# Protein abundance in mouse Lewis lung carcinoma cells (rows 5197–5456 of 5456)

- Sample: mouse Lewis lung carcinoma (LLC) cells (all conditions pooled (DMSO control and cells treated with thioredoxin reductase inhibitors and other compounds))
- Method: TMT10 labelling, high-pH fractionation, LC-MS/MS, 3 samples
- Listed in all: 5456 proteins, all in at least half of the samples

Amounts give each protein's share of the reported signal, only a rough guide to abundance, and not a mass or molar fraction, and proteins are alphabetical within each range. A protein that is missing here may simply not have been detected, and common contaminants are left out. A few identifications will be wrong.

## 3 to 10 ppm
gene name	description
Aagab	Alpha- and gamma-adaptin-binding protein p34
Aar2	Protein AAR2 homolog
Abca16	ATP-binding cassette, sub-family A member 16
Acox3	Peroxisomal acyl-coenzyme A oxidase 3
Actg1	Actin, cytoplasmic 2
Actr8	Actin-related protein 8
Adgra2	Adhesion G protein-coupled receptor A2
Aga	N(4)-(beta-N-acetylglucosaminyl)-L-asparaginase
Akt3	RAC-gamma serine/threonine-protein kinase
Aldh1a7	Aldehyde dehydrogenase, cytosolic 1
Alg3	Dol-P-Man:Man(5)GlcNAc(2)-PP-Dol alpha-1,3-mannosyltransferase
Alg6	Dolichyl pyrophosphate Man9GlcNAc2 alpha-1,3-glucosyltransferase
Ammecr1l	AMMECR1-like protein
Amn1	Protein AMN1 homolog
Ankrd44	Ankyrin repeat domain 44
Aplp2	Amyloid beta precursor like protein 2
Arl15	ADP-ribosylation factor-like protein 15
Armc6	Armadillo repeat-containing protein 6
Atf2	Cyclic AMP-dependent transcription factor ATF-2
Atf7ip	Activating transcription factor 7-interacting protein 1
Atpsckmt	ATP synthase subunit C lysine N-methyltransferase
Atxn1	Ataxin-1
Bard1	BRCA1-associated RING domain protein 1
Bcas3	BCAS3 microtubule associated cell migration factor
Birc5	Baculoviral IAP repeat-containing protein 5
Bloc1s5	Biogenesis of lysosome-related organelles complex 1 subunit 5
Borcs8	BLOC-1-related complex subunit 8
Cacul1	CDK2-associated and cullin domain-containing protein 1
Ccdc88b	Coiled-coil domain-containing protein 88B
Ccnl1	Cyclin-L1
Cd81	CD81 antigen
Cdc42ep1	Cdc42 effector protein 1
Cenpc	Centromere protein C
Cenpq	Centromere protein Q
Cic	Protein capicua homolog
Col16a1	Collagen alpha-1(XVI) chain
Cox6a1	Cytochrome c oxidase subunit 6A1, mitochondrial
Cpne2	Copine-2
Crebbp	Histone lysine acetyltransferase CREBBP
Crtap	Cartilage-associated protein
Ctu2	Cytoplasmic tRNA 2-thiolation protein 2
Cyth2	Cytohesin-2
Dcaf15	DDB1- and CUL4-associated factor 15
Dctd	Deoxycytidylate deaminase
Dhx35	Probable ATP-dependent RNA helicase DHX35
Drosha	Ribonuclease 3
Dus2	tRNA-dihydrouridine(20) synthase [NAD(P)+]-like
Dusp6	Dual specificity protein phosphatase 6
Ebp	3-beta-hydroxysteroid-Delta(8),Delta(7)-isomerase
Eif2ak3	Eukaryotic translation initiation factor 2-alpha kinase 3
Emc10	ER membrane protein complex subunit 10
Eppk1	Epiplakin
Ercc1	DNA excision repair protein ERCC-1
Evi5	Ecotropic viral integration site 5 protein
Fbxw8	F-box/WD repeat-containing protein 8
Fdx2	Ferredoxin-2, mitochondrial
Fmc1	Protein FMC1 homolog
Fundc1	FUN14 domain-containing protein 1
G6pc3	Glucose-6-phosphatase 3
Gab1	GRB2-associated-binding protein 1
Gabarapl1	Gamma-aminobutyric acid receptor-associated protein-like 1
Gatad1	GATA zinc finger domain-containing protein 1
Glrx2	Glutaredoxin-2, mitochondrial
Gm45208	PRA1 family protein
Gmip	GEM-interacting protein
Gpr89	Golgi pH regulator
Gprc5a	Retinoic acid-induced protein 3
Grcc10	Protein C10
Gypc	Glycophorin-C
H3c1	Histone H3.1
Hdac10	Polyamine deacetylase HDAC10
Herc2	E3 ubiquitin-protein ligase HERC2
Hid1	Protein HID1
Hivep2	Transcription factor HIVEP2
Igfbp4	Insulin-like growth factor-binding protein 4
Ing2	Inhibitor of growth protein 2
Irs2	Insulin receptor substrate 2
Kansl2	KAT8 regulatory NSL complex subunit 2
Kctd17	Potassium channel tetramerisation domain containing 17
Lcor	Ligand dependent nuclear receptor corepressor
Lmbrd1	Lysosomal cobalamin transport escort protein LMBD1
Lpin2	Phosphatidate phosphatase LPIN2
Maff	Transcription factor MafF
Man2a2	Alpha-mannosidase 2x
Map2k7	Dual specificity mitogen-activated protein kinase kinase 7
Map4k1	Mitogen-activated protein kinase kinase kinase kinase 1
Mast4	Microtubule-associated serine/threonine-protein kinase 4
Mbp	Myelin basic protein
Mcee	Methylmalonyl-CoA epimerase, mitochondrial
Mcph1	Microcephalin
Med7	Mediator of RNA polymerase II transcription subunit 7
Mettl18	Histidine protein methyltransferase 1 homolog
Mitd1	MIT domain-containing protein 1
Morf4l2	Mortality factor 4-like protein 2
Mpv17	Mitochondrial inner membrane protein Mpv17
Mrpl52	Large ribosomal subunit protein mL52
Mterf4	Transcription termination factor 4, mitochondrial
Mtmr12	Myotubularin-related protein 12
Mto1	5-taurinomethyluridine-[tRNA] synthase subunit MTO1, mitochondrial
Myl12b/Myl9	Myosin regulatory light chain 12B
N4bp1	NEDD4-binding protein 1
Nek1	Serine/threonine-protein kinase Nek1
Nfya	Nuclear transcription factor Y subunit alpha
Nmnat1	Nicotinamide/nicotinic acid mononucleotide adenylyltransferase 1
Notch2	Neurogenic locus notch homolog protein 2
Ntaq1	Protein N-terminal glutamine amidohydrolase
Nufip1	FMR1-interacting protein NUFIP1
Ogfod2	2-oxoglutarate and iron-dependent oxygenase domain-containing protein 2
Pan3	PAN2-PAN3 deadenylation complex subunit Pan3
Parp10	Protein mono-ADP-ribosyltransferase PARP10
Parp16	Protein mono-ADP-ribosyltransferase PARP16
Parp4	Protein mono-ADP-ribosyltransferase PARP4
Pask	PAS domain-containing serine/threonine-protein kinase
Pcdhgb2	Protocadherin gamma B2
Pcolce	Procollagen C-endopeptidase enhancer 1
Pdcd2	Programmed cell death protein 2
Pla2g12a	Group XIIA secretory phospholipase A2
Pla2g6	85/88 kDa calcium-independent phospholipase A2
Plcd3	1-phosphatidylinositol 4,5-bisphosphate phosphodiesterase delta-3
Pld1	Phospholipase D1
Pnisr	Arginine/serine-rich protein PNISR
Polr1h	DNA-directed RNA polymerase I subunit RPA12
Polr2i	DNA-directed RNA polymerase II subunit RPB9
Pop7	Ribonuclease P protein subunit p20
Ppp1r12b	Protein phosphatase 1 regulatory subunit 12B
Prag1	Inactive tyrosine-protein kinase PRAG1
Prmt7	Protein arginine N-methyltransferase 7
Prnp	Major prion protein
Prorsd1	Prolyl-tRNA synthetase associated domain-containing protein 1
Prr12	Proline-rich protein 12
Psen1	Presenilin-1
Ptcd1	Pentatricopeptide repeat-containing protein 1, mitochondrial
Ptk2b	Protein-tyrosine kinase 2-beta
Ptpn21	Tyrosine-protein phosphatase non-receptor type 21
Q9CQ90	Uncharacterized protein C9orf85 homolog
Rab11fip1	Rab11 family-interacting protein 1
Rab30	Ras-related protein Rab-30
Rce1	CAAX prenyl protease 2
Rcor2	REST corepressor 2
Rdh10	Retinol dehydrogenase 10
Retreg1	Reticulophagy regulator 1
Rhbdf1	Inactive rhomboid protein 1
Rilpl1	RILP-like protein 1
Ring1	E3 ubiquitin-protein ligase RING1
Rpap2	Putative RNA polymerase II subunit B1 CTD phosphatase Rpap2
Rpp25l	Ribonuclease P protein subunit p25-like protein
Rreb1	Ras-responsive element-binding protein 1
S100a1	Protein S100-A1
Samd4b	Protein Smaug homolog 2
Sdhaf2	Succinate dehydrogenase assembly factor 2, mitochondrial
Sec14l1	SEC14-like protein 1
Selenom	Selenoprotein M
Septin6	Septin-6
Setd6	N-lysine methyltransferase SETD6
Setx	Probable helicase senataxin
Sidt2	SID1 transmembrane family member 2
Sigmar1	Sigma non-opioid intracellular receptor 1
Sirt7	NAD-dependent protein deacetylase sirtuin-7
Ska1	SKA complex subunit 1
Slc25a46	Mitochondrial outer membrane protein SLC25A46
Slc6a9	Sodium- and chloride-dependent glycine transporter 1
Slc9a8	Sodium/hydrogen exchanger 8
Spc25	Kinetochore protein Spc25
Spns1	Protein spinster homolog 1
Spryd7	SPRY domain-containing protein 7
Stau2	Double-stranded RNA-binding protein Staufen homolog 2
Stk11	Serine/threonine-protein kinase STK11
Sufu	Suppressor of fused homolog
Tbc1d4	TBC1 domain family member 4
Tcf3	Transcription factor E2-alpha
Terf1	Telomeric repeat-binding factor 1
Timm17a	Mitochondrial import inner membrane translocase subunit Tim17-A
Timm29	Mitochondrial import inner membrane translocase subunit Tim29
Tinagl1	Tubulointerstitial nephritis antigen-like
Tmem131	Transmembrane protein 131
Tmem201	Transmembrane protein 201
Tomm6	Mitochondrial import receptor subunit TOM6 homolog
Tppp3	Tubulin polymerization-promoting protein family member 3
Tprkb	EKC/KEOPS complex subunit Tprkb
Trim27	Zinc finger protein RFP
Trim3	Tripartite motif-containing protein 3
Trmt61a	tRNA (adenine(58)-N(1))-methyltransferase catalytic subunit TRMT61A
Trnau1ap	tRNA selenocysteine 1-associated protein 1
Tsen2	tRNA-splicing endonuclease subunit Sen2
Tti2	TELO2-interacting protein 2
Ube2f	NEDD8-conjugating enzyme UBE2F
Ube2v1	Ubiquitin-conjugating enzyme E2 variant 1
Upp1	Uridine phosphorylase 1
Usp22/Usp27x	Ubiquitin carboxyl-terminal hydrolase 22
Usp25	Ubiquitin carboxyl-terminal hydrolase 25
Usp30	Ubiquitin carboxyl-terminal hydrolase 30
Vil1	Villin-1
Vmp1	Vacuole membrane protein 1
Wdr47	WD repeat-containing protein 47
Wwox	WW domain-containing oxidoreductase
Yeats2	YEATS domain-containing protein 2
Zmat3	Zinc finger matrin-type protein 3
Znf106	Zinc finger protein 106
Znf787	Zinc finger protein 787

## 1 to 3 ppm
symbol	name
Adprm	Manganese-dependent ADP-ribose/CDP-alcohol diphosphatase
Anapc16	Anaphase-promoting complex subunit 16
Arf3	ADP-ribosylation factor 3
Bap1	Ubiquitin carboxyl-terminal hydrolase BAP1
Bicra	BRD4-interacting chromatin-remodeling complex-associated protein
Bmp2k	BMP-2-inducible protein kinase
Brpf1	Peregrin
Cemip2	Cell surface hyaluronidase
Cenpe	Centromere-associated protein E
Chd1l	Chromodomain-helicase-DNA-binding protein 1-like
Crtc2	CREB-regulated transcription coactivator 2
Derl2	Derlin-2
Dhtkd1	2-oxoadipate dehydrogenase complex component E1
Dthd1	Death domain containing 1
Ebag9	Receptor-binding cancer antigen expressed on SiSo cells
Ehbp1	EH domain-binding protein 1
Eif4ebp1	Eukaryotic translation initiation factor 4E-binding protein 1
Eif4enif1	Eukaryotic translation initiation factor 4E transporter
Fam118a	Protein FAM118A
Fbh1	F-box DNA helicase 1
Fbxw11	F-box/WD repeat-containing protein 11
Gatc	Glutamyl-tRNA(Gln) amidotransferase subunit C, mitochondrial
Gch1	GTP cyclohydrolase 1
Gfod1	Glucose-fructose oxidoreductase domain-containing protein 1
Grk6	G protein-coupled receptor kinase 6
Hycc1	Hyccin
Lipe	Hormone-sensitive lipase
Mapk7	Mitogen-activated protein kinase 7
Mettl15	12S rRNA N(4)-cytidine methyltransferase METTL15
Mis12	Protein MIS12 homolog
Mrpl42	Large ribosomal subunit protein mL42
Mtnd1	NADH-ubiquinone oxidoreductase chain 1
Mtrf1l	Peptide chain release factor 1-like, mitochondrial
Mvk	Mevalonate kinase
Ndor1	NADPH-dependent diflavin oxidoreductase 1
Ovca2	Esterase OVCA2
Peg3	Paternally-expressed gene 3 protein
Pygo2	Pygopus 2
R3hdm2	R3H domain-containing protein 2
Selenot	Thioredoxin reductase-like selenoprotein T
Sf3b5	Splicing factor 3B subunit 5
Sigirr	Single Ig IL-1-related receptor
Spc24	Kinetochore protein Spc24
Taf8	Transcription initiation factor TFIID subunit 8
Tbc1d8b	TBC1 domain family member 8B
Trappc10	Trafficking protein particle complex subunit 10
Tsen54	tRNA-splicing endonuclease subunit Sen54
Tubgcp4	Gamma-tubulin complex component 4
Wdr81	WD repeat-containing protein 81
Zmym3	Zinc finger MYM-type protein 3
Znf24	Zinc finger protein 24
Znf385a	Zinc finger protein 385A

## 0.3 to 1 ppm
gene	description
Atn1	Atrophin-1
Cenpf	Centromere protein F
Flywch1	FLYWCH-type zinc finger-containing protein 1
Kat8	Histone acetyltransferase KAT8
Lrrk1	Leucine-rich repeat serine/threonine-protein kinase 1
Mob3a	MOB kinase activator 3A
Ninj1	Ninjurin-1
Rabl2	Rab-like protein 2A
Ttc19	Tetratricopeptide repeat protein 19, mitochondrial